Proteins in conditioned medium of unpolarised c-Rel knockout mouse bone marrow-derived macrophages [1-398 of 1196]

Bone marrow-derived macrophages from c-Rel knockout mice were cultured without polarising stimuli (M0), and proteins in the culture medium were analysed. c-Rel is an NF-κB subunit that regulates inflammatory gene expression in myeloid cells.

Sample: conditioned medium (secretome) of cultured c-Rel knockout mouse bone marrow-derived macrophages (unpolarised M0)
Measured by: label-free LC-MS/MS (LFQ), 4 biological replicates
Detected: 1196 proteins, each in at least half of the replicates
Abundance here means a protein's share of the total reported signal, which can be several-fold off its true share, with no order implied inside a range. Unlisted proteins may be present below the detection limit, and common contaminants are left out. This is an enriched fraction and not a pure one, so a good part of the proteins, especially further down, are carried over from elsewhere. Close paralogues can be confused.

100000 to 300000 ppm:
Actb Actin, cytoplasmic 1: usual location: cytoplasm and cytoskeleton

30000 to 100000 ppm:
Pkm Pyruvate kinase PKM: usual location: cytoplasm and nucleus

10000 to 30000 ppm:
Aldoa Fructose-bisphosphate aldolase A: usual location: cytoplasm and myofibril
Anxa5 Annexin A5
Ctsb Cathepsin B: usual location: lysosome and melanosome
Eno1 Alpha-enolase: usual location: cytoplasm and cell membrane
Flna Filamin-A: usual location: cytoplasm and cell cortex
Gpi Glucose-6-phosphate isomerase: usual location: cytoplasm and secreted
Hspa8 Heat shock cognate 71 kDa protein: usual location: cytoplasm and melanosome
Lcp1 Plastin-2: usual location: cytoplasm and cytoskeleton
Ldha L-lactate dehydrogenase A chain: usual location: cytoplasm
Lyz2 Lysozyme C-2: usual location: secreted
Msn Moesin: usual location: cell membrane and cytoplasm
Pgd 6-phosphogluconate dehydrogenase, decarboxylating: usual location: cytoplasm
Pgk1 Phosphoglycerate kinase 1: usual location: cytoplasm and cytosol
Ppia Peptidyl-prolyl cis-trans isomerase A: usual location: cytoplasm and secreted
Prdx1 Peroxiredoxin-1: usual location: cytoplasm
S100a4 Protein S100-A4: usual location: secreted and nucleus
Tkt Transketolase

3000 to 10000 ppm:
Actn4 Alpha-actinin-4: usual location: nucleus and cytoplasm
Actr3 Actin-related protein 3: usual location: cytoplasm and cytoskeleton
Akr1a1 Aldo-keto reductase family 1 member A1: usual location: cytoplasm and cytosol
Anxa1 Annexin A1: usual location: nucleus and cytoplasm
Anxa2 Annexin A2: usual location: secreted and extracellular space
Arhgdia Rho GDP-dissociation inhibitor 1: usual location: cytoplasm
Blvrb Flavin reductase (NADPH): usual location: cytoplasm
Calr Calreticulin: usual location: endoplasmic reticulum and cytoplasm
Cap1 Adenylyl cyclase-associated protein 1: usual location: cell membrane
Capg Macrophage-capping protein: usual location: nucleus and cytoplasm
Cct3 T-complex protein 1 subunit gamma: usual location: cytoplasm
Cfl1 Cofilin-1: usual location: nucleus and cytoplasm
Ckb Creatine kinase B-type: usual location: cytoplasm and cytosol
Cltc Clathrin heavy chain 1: usual location: cytoplasmic vesicle membrane and membrane
Cndp2 Cytosolic non-specific dipeptidase: usual location: cytoplasm
Cotl1 Coactosin-like protein: usual location: cytoplasm and cytoskeleton
Ctsd Cathepsin D: usual location: lysosome and melanosome
Eef1a1 Elongation factor 1-alpha 1: usual location: cytoplasm and nucleus
Eef2 Elongation factor 2: usual location: cytoplasm and nucleus
Fth1 Ferritin heavy chain: usual location: cytoplasm and cytoplasmic vesicle
Ftl1 Ferritin light chain 1: usual location: cytoplasm and cytoplasmic vesicle
Gapdh Glyceraldehyde-3-phosphate dehydrogenase: usual location: cytoplasm and cytosol
Gdi2 Rab GDP dissociation inhibitor beta: usual location: cytoplasm and membrane
Gsn Gelsolin: usual location: cytoplasm and cytoskeleton
Gusb Beta-glucuronidase: usual location: lysosome and endoplasmic reticulum
Hsp90ab1 Heat shock protein HSP 90-beta: usual location: cytoplasm and melanosome
Hspa5 Endoplasmic reticulum chaperone BiP: usual location: endoplasmic reticulum and melanosome
Idh1 Isocitrate dehydrogenase [NADP] cytoplasmic: usual location: cytoplasm and cytosol
Lgals1 Galectin-1: usual location: secreted and extracellular space
Lgals3 Galectin-3: usual location: cytoplasm and nucleus
Myh9 Myosin-9: usual location: cytoplasm and cytoskeleton
Pdia3 Protein disulfide-isomerase A3: usual location: endoplasmic reticulum and melanosome
Pfn1 Profilin-1: usual location: cytoplasm and cytoskeleton
Pgam1 Phosphoglycerate mutase 1
Prdx4 Peroxiredoxin-4: usual location: cytoplasm and endoplasmic reticulum
Serpinb6 Serpin B6: usual location: cytoplasm
Taldo1 Transaldolase: usual location: nucleus and cytoplasm
Tpi1 Triosephosphate isomerase: usual location: cytoplasm
Tpm3 Tropomyosin alpha-3 chain: usual location: cytoplasm and cytoskeleton
Tubb4b Tubulin beta-4B chain: usual location: cytoplasm and cytoskeleton
Vcp Transitional endoplasmic reticulum ATPase: usual location: cytoplasm and cytosol
Vim Vimentin: usual location: cytoplasm and cytoskeleton
Wdr1 WD repeat-containing protein 1: usual location: cytoplasm and cytoskeleton
Ywhae 14-3-3 protein epsilon: usual location: nucleus and cytoplasm
Ywhag 14-3-3 protein gamma: usual location: cytoplasm and cytosol
Ywhah 14-3-3 protein eta: usual location: cytoplasm
Ywhaz 14-3-3 protein zeta/delta: usual location: cytoplasm and melanosome

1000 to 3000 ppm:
Acly ATP-citrate synthase: usual location: cytoplasm and cytosol
Aco2 Aconitate hydratase, mitochondrial: usual location: mitochondrion
Actn1 Alpha-actinin-1: usual location: cytoplasm and cytoskeleton
Actr2 Actin-related protein 2: usual location: cytoplasm and cytoskeleton
Akr1b1 Aldo-keto reductase family 1 member B1: usual location: cytoplasm
Anxa3 Annexin A3
Apoe Apolipoprotein E: usual location: secreted and extracellular space
Arhgdib Rho GDP-dissociation inhibitor 2: usual location: cytoplasm and cytosol
Arpc1b Actin-related protein 2/3 complex subunit 1B: usual location: cytoplasm and cytoskeleton
Arpc2 Actin-related protein 2/3 complex subunit 2: usual location: cytoplasm and cytoskeleton
Arpc3 Actin-related protein 2/3 complex subunit 3: usual location: cytoplasm and cytoskeleton
Arpc4 Actin-related protein 2/3 complex subunit 4: usual location: cytoplasm and cytoskeleton
Atp6v1a V-type proton ATPase catalytic subunit A: usual location: cytoplasm and cytosol
Blvra Biliverdin reductase A: usual location: cytoplasm and cytosol
Calm3/Calm2/Calm1 Calmodulin-3: usual location: cytoplasm and cytoskeleton
Capzb F-actin-capping protein subunit beta: usual location: cytoplasm and cytoskeleton
Cat Catalase: usual location: peroxisome
Clic1 Chloride intracellular channel protein 1: usual location: nucleus and cytoplasm
Coro1a Coronin-1A: usual location: cytoplasm and cytoskeleton
Cstb Cystatin-B: usual location: cytoplasm
Ctsl Procathepsin L: usual location: lysosome and apical cell membrane
Ctsz Cathepsin Z: usual location: lysosome
Dpysl2 Dihydropyrimidinase-related protein 2: usual location: cytoplasm and cytosol
Dsp Desmoplakin: usual location: cell junction and desmosome
Eif4a1 Eukaryotic initiation factor 4A-I: usual location: cytoplasm and perinuclear region
Eif5a Eukaryotic translation initiation factor 5A-1: usual location: cytoplasm and nucleus
Esd S-formylglutathione hydrolase: usual location: cytoplasm and cytoplasmic vesicle
Fabp5 Fatty acid-binding protein 5: usual location: cytoplasm and nucleus
G6pdx Glucose-6-phosphate 1-dehydrogenase X: usual location: cytoplasm and cytosol
Got2 Aspartate aminotransferase, mitochondrial: usual location: mitochondrion and cell membrane
Gstm1 Glutathione S-transferase Mu 1: usual location: cytoplasm
Hexb Beta-hexosaminidase subunit beta: usual location: lysosome and cytoplasmic vesicle
Hk3 Hexokinase-3
Hnrnpa2b1 Heterogeneous nuclear ribonucleoproteins A2/B1: usual location: nucleus and nucleoplasm
Hsp90aa1 Heat shock protein HSP 90-alpha: usual location: nucleus and cytoplasm
Hsp90b1 Endoplasmin: usual location: endoplasmic reticulum and sarcoplasmic reticulum lumen
Hspa4 Heat shock 70 kDa protein 4: usual location: cytoplasm
Iqgap1 Ras GTPase-activating-like protein IQGAP1: usual location: cell membrane and nucleus
Jup Junction plakoglobin: usual location: cell junction and adherens junction
Lasp1 LIM and SH3 domain protein 1: usual location: cytoplasm and cell cortex
Lpl Lipoprotein lipase: usual location: cell membrane and secreted
Mdh1 Malate dehydrogenase, cytoplasmic: usual location: cytoplasm and cytosol
Mdh2 Malate dehydrogenase, mitochondrial: usual location: mitochondrion
Mif Macrophage migration inhibitory factor: usual location: secreted and cytoplasm
Ncl Nucleolin: usual location: nucleus and nucleolus
Nme1 Nucleoside diphosphate kinase A: usual location: cytoplasm and nucleus
Nme2 Nucleoside diphosphate kinase B: usual location: cytoplasm and cell projection
P4hb Protein disulfide-isomerase: usual location: endoplasmic reticulum and melanosome
Pa2g4 Proliferation-associated protein 2G4: usual location: cytoplasm and nucleus
Pcna Proliferating cell nuclear antigen: usual location: nucleus
Pdxk Pyridoxal kinase: usual location: cytoplasm and cytosol
Pebp1 Phosphatidylethanolamine-binding protein 1: usual location: cytoplasm
Plec Plectin: usual location: cytoplasm and cytoskeleton
Pnp Purine nucleoside phosphorylase: usual location: cytoplasm
Prdx6 Peroxiredoxin-6: usual location: cytoplasm and lysosome
Psma1 Proteasome subunit alpha type-1: usual location: cytoplasm and nucleus
Psma4 Proteasome subunit alpha type-4: usual location: cytoplasm and nucleus
Psma5 Proteasome subunit alpha type-5: usual location: cytoplasm and nucleus
Psma6 Proteasome subunit alpha type-6: usual location: cytoplasm and nucleus
Psma7 Proteasome subunit alpha type-7: usual location: cytoplasm and nucleus
Psmb1 Proteasome subunit beta type-1: usual location: cytoplasm and nucleus
Psmb4 Proteasome subunit beta type-4: usual location: cytoplasm and nucleus
Ptgr1 Prostaglandin reductase 1: usual location: cytoplasm
Rack1 Small ribosomal subunit protein RACK1: usual location: cell membrane and cytoplasm
Rnh1 Ribonuclease inhibitor: usual location: cytoplasm and nucleus
Rnpep Aminopeptidase B: usual location: secreted
Rps27a/Uba52/Ubb/… Ubiquitin-ribosomal protein eS31 fusion protein: usual location: cytoplasm and nucleus
Rpsa Small ribosomal subunit protein uS2: usual location: cell membrane and cytoplasm
Sh3bgrl3 SH3 domain-binding glutamic acid-rich-like protein 3: usual location: cytoplasm and cytosol
Tagln2 Transgelin-2
Tln1 Talin-1: usual location: cell projection and ruffle membrane
Tpt1 Translationally-controlled tumor protein: usual location: cytoplasm
Tubb5 Tubulin beta-5 chain: usual location: cytoplasm and cytoskeleton
Txn Thioredoxin: usual location: nucleus and cytoplasm
Txnrd1 Thioredoxin reductase 1, cytoplasmic: usual location: cytoplasm
Uba1 Ubiquitin-like modifier-activating enzyme 1: usual location: cytoplasm and mitochondrion
Ywhab 14-3-3 protein beta/alpha: usual location: cytoplasm and melanosome

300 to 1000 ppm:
Adh5 Alcohol dehydrogenase class-3: usual location: cytoplasm
Adss1 Adenylosuccinate synthetase isozyme 1: usual location: cytoplasm and membrane
Adss2 Adenylosuccinate synthetase isozyme 2: usual location: cytoplasm and mitochondrion
Ahcy Adenosylhomocysteinase: usual location: cytoplasm and melanosome
Akr1b8 Aldose reductase-related protein 2: usual location: cytoplasm
Aldh9a1 4-trimethylaminobutyraldehyde dehydrogenase: usual location: cytoplasm and cytosol
Ankfy1 Rabankyrin-5: usual location: cytoplasm and endosome membrane
Anp32a Acidic leucine-rich nuclear phosphoprotein 32 family member A: usual location: nucleus and cytoplasm
Anp32b Acidic leucine-rich nuclear phosphoprotein 32 family member B: usual location: nucleus
Anxa4 Annexin A4: usual location: zymogen granule membrane
Apeh Acylamino-acid-releasing enzyme: usual location: cytoplasm
Apex1 DNA repair nuclease/redox regulator APEX1: usual location: nucleus and nucleolus
Arpc5 Actin-related protein 2/3 complex subunit 5: usual location: cytoplasm and cytoskeleton
Atic Bifunctional purine biosynthesis protein ATIC: usual location: cytoplasm and cytosol
Atox1 Copper transport protein ATOX1
Atp6v1b2 V-type proton ATPase subunit B, brain isoform: usual location: apical cell membrane and melanosome
Atp6v1e1 V-type proton ATPase subunit E 1: usual location: apical cell membrane and cytoplasmic vesicle
B2m Beta-2-microglobulin: usual location: secreted
Blmh Bleomycin hydrolase: usual location: cytoplasm and cytoplasmic granule
C1qa Complement C1q subcomponent subunit A: usual location: secreted and cell surface
C1qb Complement C1q subcomponent subunit B: usual location: secreted and cell surface
C1qc Complement C1q subcomponent subunit C: usual location: secreted and cell surface
Capza1 F-actin-capping protein subunit alpha-1: usual location: cytoplasm and cytoskeleton
Capza2 F-actin-capping protein subunit alpha-2
Cct2 T-complex protein 1 subunit beta: usual location: cytoplasm
Cct4 T-complex protein 1 subunit delta: usual location: cytoplasm and melanosome
Cct5 T-complex protein 1 subunit epsilon: usual location: cytoplasm and cytoskeleton
Cct6a T-complex protein 1 subunit zeta: usual location: cytoplasm
Cct7 T-complex protein 1 subunit eta: usual location: cytoplasm
Cct8 T-complex protein 1 subunit theta: usual location: cytoplasm and cytoskeleton
Cfp Properdin: usual location: secreted
Clic4 Chloride intracellular channel protein 4: usual location: cytoplasm and cytoskeleton
Cmpk1 UMP-CMP kinase: usual location: nucleus and cytoplasm
Coro1c Coronin-1C: usual location: cell membrane and cell projection
Cs Citrate synthase, mitochondrial: usual location: mitochondrion
Cst3 Cystatin-C: usual location: secreted
Ctsa Lysosomal protective protein: usual location: lysosome
Ctsc Dipeptidyl peptidase 1: usual location: lysosome
Ctss Cathepsin S: usual location: lysosome and secreted
Cyrib CYFIP-related Rac1 interactor B: usual location: membrane and mitochondrion
Dbi Acyl-CoA-binding protein: usual location: endoplasmic reticulum and Golgi
Ddb1 DNA damage-binding protein 1: usual location: cytoplasm and nucleus
Ddx39b Spliceosome RNA helicase Ddx39b: usual location: nucleus and cytoplasm
Dpp3 Dipeptidyl peptidase 3: usual location: cytoplasm and cytosol
Dync1h1 Cytoplasmic dynein 1 heavy chain 1: usual location: cytoplasm and cytoskeleton
Eef1d Elongation factor 1-delta: usual location: nucleus
Eef1g Elongation factor 1-gamma
Efhd2 EF-hand domain-containing protein D2: usual location: membrane raft
Eif3a Eukaryotic translation initiation factor 3 subunit A: usual location: cytoplasm and cytoskeleton
Eif3b Eukaryotic translation initiation factor 3 subunit B: usual location: cytoplasm and stress granule
Eif3c Eukaryotic translation initiation factor 3 subunit C: usual location: cytoplasm
Erp29 Endoplasmic reticulum resident protein 29: usual location: endoplasmic reticulum and melanosome
F13a1 Coagulation factor XIII A chain: usual location: cytoplasm and secreted
Fasn Fatty acid synthase: usual location: cytoplasm and melanosome
Fkbp1a Peptidyl-prolyl cis-trans isomerase FKBP1A: usual location: cytoplasm and cytosol
Ganab Neutral alpha-glucosidase AB: usual location: endoplasmic reticulum and Golgi
Gclm Glutamate--cysteine ligase regulatory subunit
Glod4 Glyoxalase domain-containing protein 4: usual location: mitochondrion
Glrx Glutaredoxin-1: usual location: cytoplasm
Glud1 Glutamate dehydrogenase 1, mitochondrial: usual location: mitochondrion and endoplasmic reticulum
Gnpda1 Glucosamine-6-phosphate deaminase 1: usual location: cytoplasm
Gns N-acetylglucosamine-6-sulfatase: usual location: lysosome
Got1 Aspartate aminotransferase, cytoplasmic: usual location: cytoplasm
Gpnmb Transmembrane glycoprotein NMB: usual location: cell membrane and melanosome membrane
Gsr Glutathione reductase, mitochondrial: usual location: mitochondrion and cytoplasm
Gsto1 Glutathione S-transferase omega-1: usual location: cytoplasm and cytosol
H4c1 Histone H4: usual location: nucleus and chromosome
Hcls1 Hematopoietic lineage cell-specific protein: usual location: mitochondrion
Hdgf Hepatoma-derived growth factor: usual location: nucleus and cytoplasm
Hexa Beta-hexosaminidase subunit alpha: usual location: lysosome
Hint1 Adenosine 5'-monophosphoramidase HINT1: usual location: cytoplasm and nucleus
Hist1h2bp/H2bc12/H2bc4/… Histone H2B type 1-P: usual location: nucleus and chromosome
Hmgb1 High mobility group protein B1: usual location: nucleus and cytoplasm
Hmgb2 High mobility group protein B2: usual location: nucleus and chromosome
Hnrnpa1 Heterogeneous nuclear ribonucleoprotein A1: usual location: nucleus and cytoplasm
Hnrnpa3 Heterogeneous nuclear ribonucleoprotein A3: usual location: nucleus
Hnrnpab Heterogeneous nuclear ribonucleoprotein A/B: usual location: nucleus and cytoplasm
Hnrnpd Heterogeneous nuclear ribonucleoprotein D0: usual location: nucleus and cytoplasm
Hnrnpk Heterogeneous nuclear ribonucleoprotein K: usual location: cytoplasm and nucleus
Hnrnpu Heterogeneous nuclear ribonucleoprotein U: usual location: nucleus and chromosome
Hprt1 Hypoxanthine-guanine phosphoribosyltransferase: usual location: cytoplasm
Hspd1 60 kDa heat shock protein, mitochondrial: usual location: mitochondrion
Ipo5 Importin-5: usual location: cytoplasm and nucleus
Kpnb1 Importin subunit beta-1: usual location: cytoplasm and nucleus
Lgals3bp Galectin-3-binding protein: usual location: secreted and extracellular space
Lmna Prelamin-A/C: usual location: nucleus and nucleoplasm
Lrp1 Prolow-density lipoprotein receptor-related protein 1: usual location: cell membrane and membrane
Lsp1 Lymphocyte-specific protein 1: usual location: cell membrane
Lta4h Leukotriene A-4 hydrolase: usual location: cytoplasm
Man2b1 Lysosomal alpha-mannosidase: usual location: lysosome
Mrc1 Macrophage mannose receptor 1: usual location: endosome membrane and cell membrane
Mtpn Myotrophin: usual location: cytoplasm and nucleus
Mvp Major vault protein: usual location: cytoplasm and nucleus
Myl12b/Myl9 Myosin regulatory light chain 12B
Myl6 Myosin light polypeptide 6
Nampt Nicotinamide phosphoribosyltransferase: usual location: nucleus and cytoplasm
Niban2 Protein Niban 2: usual location: cytoplasm and cytosol
Npc2 NPC intracellular cholesterol transporter 2: usual location: secreted and endoplasmic reticulum
Npepps Puromycin-sensitive aminopeptidase: usual location: cytoplasm and cytosol
Npm1 Nucleophosmin: usual location: nucleus and nucleolus
Ostf1 Osteoclast-stimulating factor 1: usual location: cytoplasm
Oxct1 Succinyl-CoA:3-ketoacid coenzyme A transferase 1, mitochondrial: usual location: mitochondrion
Pabpc1 Polyadenylate-binding protein 1: usual location: cytoplasm and stress granule
Pafah1b1 Platelet-activating factor acetylhydrolase IB subunit beta: usual location: cytoplasm and cytoskeleton
Park7 Parkinson disease protein 7 homolog: usual location: cell membrane and cytoplasm
Pdia4 Protein disulfide-isomerase A4: usual location: endoplasmic reticulum and melanosome
Pdia6 Protein disulfide-isomerase A6: usual location: endoplasmic reticulum and cell membrane
Pepd Xaa-Pro dipeptidase
Pgls 6-phosphogluconolactonase: usual location: cytoplasm
Pgm1 Phosphoglucomutase-1: usual location: cytoplasm
Pitpna Phosphatidylinositol transfer protein alpha isoform: usual location: cytoplasm and nucleus
Plau Urokinase-type plasminogen activator: usual location: secreted
Ppib Peptidyl-prolyl cis-trans isomerase B: usual location: endoplasmic reticulum and melanosome
Ppp2r1a Serine/threonine-protein phosphatase 2A 65 kDa regulatory subunit A alpha isoform: usual location: cytoplasm and nucleus
Prdx2 Peroxiredoxin-2: usual location: cytoplasm
Prdx5 Peroxiredoxin-5, mitochondrial: usual location: mitochondrion and cytoplasm
Prep Prolyl endopeptidase: usual location: cytoplasm
Psat1 Phosphoserine aminotransferase
Psma2 Proteasome subunit alpha type-2: usual location: cytoplasm and nucleus
Psma3 Proteasome subunit alpha type-3: usual location: cytoplasm and nucleus
Psmb2 Proteasome subunit beta type-2: usual location: cytoplasm and nucleus
Psmb3 Proteasome subunit beta type-3: usual location: cytoplasm and nucleus
Psmb6 Proteasome subunit beta type-6: usual location: cytoplasm and nucleus
Psmb7 Proteasome subunit beta type-7: usual location: cytoplasm and nucleus
Psmb8 Proteasome subunit beta type-8: usual location: cytoplasm and nucleus
Psmd13 26S proteasome non-ATPase regulatory subunit 13
Ptges3 Prostaglandin E synthase 3: usual location: cytoplasm
Ptma Prothymosin alpha: usual location: nucleus
Ptpn6 Tyrosine-protein phosphatase non-receptor type 6: usual location: cytoplasm and nucleus
Pygb Glycogen phosphorylase, brain form
Pygl Glycogen phosphorylase, liver form: usual location: cytoplasm and cytosol
Qdpr Dihydropteridine reductase
Rac1/Rac3 Ras-related C3 botulinum toxin substrate 1: usual location: cell membrane and melanosome
Ran GTP-binding nuclear protein Ran: usual location: nucleus and cytoplasm
Rbm3 RNA-binding protein 3: usual location: nucleus and cytoplasm
Rpl10a Large ribosomal subunit protein uL1: usual location: cytoplasm
Rpl12 Large ribosomal subunit protein uL11: usual location: cytoplasm
Rpl14 Large ribosomal subunit protein eL14: usual location: cytoplasm
Rpl3 Large ribosomal subunit protein uL3: usual location: nucleus and nucleolus
Rpl30 Large ribosomal subunit protein eL30: usual location: cytoplasm
Rpl4 Large ribosomal subunit protein uL4: usual location: cytoplasm
Rpl5 Large ribosomal subunit protein uL18: usual location: cytoplasm and nucleus
Rpl6 Large ribosomal subunit protein eL6: usual location: cytoplasm and cytosol
Rpl7 Large ribosomal subunit protein uL30: usual location: cytoplasm
Rpl7a Large ribosomal subunit protein eL8: usual location: cytoplasm
Rplp0 Large ribosomal subunit protein uL10: usual location: nucleus and cytoplasm
Rps11 Small ribosomal subunit protein uS17: usual location: cytoplasm and nucleus
Rps13 Small ribosomal subunit protein uS15: usual location: cytoplasm and nucleus
Rps16 Small ribosomal subunit protein uS9: usual location: cytoplasm and nucleus
Rps18 Small ribosomal subunit protein uS13: usual location: cytoplasm
Rps2 Small ribosomal subunit protein uS5: usual location: cytoplasm and nucleus
Rps3 Small ribosomal subunit protein uS3: usual location: cytoplasm and nucleus
Rps3a Small ribosomal subunit protein eS1: usual location: cytoplasm and nucleus
Rps4x Small ribosomal subunit protein eS4: usual location: cytoplasm and nucleus
Rps8 Small ribosomal subunit protein eS8: usual location: cytoplasm and membrane
Rps9 Small ribosomal subunit protein uS4: usual location: cytoplasm and nucleus
Rtn4 Reticulon-4: usual location: endoplasmic reticulum and cell membrane
S100a6 Protein S100-A6: usual location: nucleus and cytoplasm
S100a9 Protein S100-A9: usual location: secreted and cytoplasm
Samhd1 Deoxynucleoside triphosphate triphosphohydrolase SAMHD1: usual location: nucleus and chromosome
Set Protein SET: usual location: cytoplasm and cytosol
Sfn 14-3-3 protein sigma: usual location: cytoplasm and nucleus
Sh3bgrl Adapter Sh3bgrl: usual location: cytoplasm and cytosol
Snd1 Staphylococcal nuclease domain-containing protein 1: usual location: cytoplasm and nucleus
Sod2 Superoxide dismutase [Mn], mitochondrial: usual location: mitochondrion
Sptbn1 Spectrin beta chain, non-erythrocytic 1: usual location: cytoplasm and cytoskeleton
Tars1 Threonine--tRNA ligase 1, cytoplasmic: usual location: cytoplasm
Tcp1 T-complex protein 1 subunit alpha: usual location: cytoplasm and cytosol
Tgm2 Protein-glutamine gamma-glutamyltransferase 2: usual location: cytoplasm and cytosol
Tpm4 Tropomyosin alpha-4 chain: usual location: cytoplasm and cytoskeleton
Tpp2 Tripeptidyl-peptidase 2: usual location: cytoplasm and nucleus
Txnl1 Thioredoxin-like protein 1: usual location: cytoplasm and nucleus
Uap1l1 UDP-N-acetylhexosamine pyrophosphorylase-like protein 1
Ube2d3/Ube2d2 Ubiquitin-conjugating enzyme E2 D3: usual location: cell membrane and endosome membrane
Ube2l3 Ubiquitin-conjugating enzyme E2 L3: usual location: nucleus and cytoplasm
Usp14 Ubiquitin carboxyl-terminal hydrolase 14: usual location: cytoplasm and cell membrane
Vat1 Synaptic vesicle membrane protein VAT-1 homolog: usual location: cytoplasm and mitochondrion
Vps26a Vacuolar protein sorting-associated protein 26A: usual location: cytoplasm and endosome membrane
Vps35 Vacuolar protein sorting-associated protein 35: usual location: cytoplasm and membrane
Xdh Xanthine dehydrogenase/oxidase: usual location: cytoplasm and peroxisome
Ybx1 Y-box-binding protein 1: usual location: cytoplasm and nucleus
Ywhaq 14-3-3 protein theta: usual location: cytoplasm

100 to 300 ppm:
Aars1 Alanine--tRNA ligase, cytoplasmic: usual location: cytoplasm and nucleus
Aco1 Cytoplasmic aconitate hydratase: usual location: cytoplasm and cytosol
Actr1a Alpha-centractin: usual location: cytoplasm and cytoskeleton
Aldh2 Aldehyde dehydrogenase, mitochondrial: usual location: mitochondrion
Aldoc Fructose-bisphosphate aldolase C
Atp6v1h V-type proton ATPase subunit H: usual location: cytoplasmic vesicle and clathrin-coated vesicle membrane
Cbr3 Carbonyl reductase [NADPH] 3: usual location: cytoplasm
Cd14 Monocyte differentiation antigen CD14: usual location: cell membrane and secreted
Chil3 Chitinase-like protein 3: usual location: secreted and rough endoplasmic reticulum lumen
Copa Coatomer subunit alpha: usual location: cytoplasm and Golgi
Coro1b Coronin-1B: usual location: cytoplasm and cytoskeleton
Crip1 Cysteine-rich protein 1
Dars1 Aspartate--tRNA ligase, cytoplasmic: usual location: cytoplasm
Ddt D-dopachrome decarboxylase: usual location: cytoplasm
Dnpep Aspartyl aminopeptidase: usual location: cytoplasm
Dpp7 Dipeptidyl peptidase 2: usual location: lysosome and cytoplasmic vesicle
Eef1b Elongation factor 1-beta
Eif3l Eukaryotic translation initiation factor 3 subunit L: usual location: cytoplasm
Fdps Farnesyl pyrophosphate synthase: usual location: cytoplasm
Fermt3 Fermitin family homolog 3: usual location: cell projection and podosome
Fh Fumarate hydratase, mitochondrial: usual location: mitochondrion and cytoplasm
Fus RNA-binding protein FUS: usual location: nucleus
Gfus GDP-L-fucose synthase
Gla Alpha-galactosidase A: usual location: lysosome
Gnai2 Guanine nucleotide-binding protein G(i) subunit alpha-2: usual location: cytoplasm and cytoskeleton
Hars1 Histidine--tRNA ligase, cytoplasmic: usual location: cytoplasm
Hnrnpf Heterogeneous nuclear ribonucleoprotein F: usual location: nucleus and nucleoplasm
Itgb2 Integrin beta-2: usual location: cell membrane and membrane raft
Lap3 Cytosol aminopeptidase: usual location: cytoplasm
Manba Beta-mannosidase: usual location: lysosome
Mmp12 Macrophage metalloelastase: usual location: secreted and extracellular space
Nap1l1 Nucleosome assembly protein 1-like 1: usual location: nucleus and cytoplasm
Nqo2 Ribosyldihydronicotinamide dehydrogenase [quinone]: usual location: cytoplasm
Pdcd6ip Programmed cell death 6-interacting protein: usual location: cytoplasm and cytosol
Plod1 Procollagen-lysine,2-oxoglutarate 5-dioxygenase 1: usual location: rough endoplasmic reticulum membrane
Ppp1ca Serine/threonine-protein phosphatase PP1-alpha catalytic subunit: usual location: cytoplasm and nucleus
Psap Prosaposin: usual location: secreted and lysosome
Psmd2 26S proteasome non-ATPase regulatory subunit 2
Psme1 Proteasome activator complex subunit 1
Psme2 Proteasome activator complex subunit 2
Pycard Apoptosis-associated speck-like protein containing a CARD: usual location: cytoplasm and inflammasome
Ranbp1 Ran-specific GTPase-activating protein
Rars1 Arginine--tRNA ligase, cytoplasmic: usual location: cytoplasm and cytosol
Rdx Radixin: usual location: cell membrane and cytoplasm
Renbp N-acylglucosamine 2-epimerase
Rhoa Transforming protein RhoA: usual location: cell membrane and cytoplasm
Rpl10/Rpl10l Large ribosomal subunit protein uL16: usual location: cytoplasm
Rpl11 Large ribosomal subunit protein uL5: usual location: nucleus and nucleolus
Rpl13a Large ribosomal subunit protein uL13: usual location: cytoplasm
Rpl27 Large ribosomal subunit protein eL27: usual location: cytoplasm and cytosol
Rpl8 Large ribosomal subunit protein uL2: usual location: cytoplasm
Rps12 Small ribosomal subunit protein eS12: usual location: nucleus and nucleolus
Rps5 Small ribosomal subunit protein uS7: usual location: cytoplasm and nucleus
Rps6 Small ribosomal subunit protein eS6: usual location: cytoplasm and nucleus
Septin2 Septin-2: usual location: cytoplasm and cytoskeleton
Sf3a3 Splicing factor 3A subunit 3: usual location: nucleus
Snx2 Sorting nexin-2: usual location: early endosome membrane and cell projection
Sord Sorbitol dehydrogenase: usual location: mitochondrion and cell projection
Srsf1 Serine/arginine-rich splicing factor 1: usual location: cytoplasm and nucleus
Stip1 Stress-induced-phosphoprotein 1: usual location: cytoplasm and nucleus
Stmn1 Stathmin: usual location: cytoplasm and cytoskeleton
Sumo2 Small ubiquitin-related modifier 2: usual location: nucleus and pml body
Syncrip Heterogeneous nuclear ribonucleoprotein Q: usual location: nucleus and nucleoplasm
Tsn Translin: usual location: cytoplasm and nucleus
Tuba1c Tubulin alpha-1C chain: usual location: cytoplasm and cytoskeleton
Tubb2a Tubulin beta-2A chain: usual location: cytoplasm and cytoskeleton
Txndc17 Thioredoxin domain-containing protein 17: usual location: cytoplasm
Uchl1 Ubiquitin carboxyl-terminal hydrolase isozyme L1: usual location: cytoplasm and endoplasmic reticulum
Usp5 Ubiquitin carboxyl-terminal hydrolase 5: usual location: cytoplasm and stress granule
Vcl Vinculin: usual location: cell membrane and cell junction
Vps29 Vacuolar protein sorting-associated protein 29: usual location: cytoplasm and membrane
Vwa5a von Willebrand factor A domain-containing protein 5A
Xpnpep1 Xaa-Pro aminopeptidase 1: usual location: cytoplasm and cytosol

Cytoskeletal actin and glycolytic enzymes top the list, suggesting substantial release of cytosolic content into the medium. Macrophage markers such as plastin-2, lysozyme, S100-A4 and cathepsins B and D are prominent.